Title: SIDT2 (Transgelin) in Felis catus

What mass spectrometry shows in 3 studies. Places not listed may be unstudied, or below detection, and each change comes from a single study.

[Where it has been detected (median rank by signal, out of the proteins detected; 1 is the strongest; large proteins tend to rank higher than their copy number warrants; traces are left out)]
* connective tissue: #420 of 1800 (1 study)
* blood serum: #860 of 1600 (1 study)
* oocytes: #1800 of 3200 (1 study)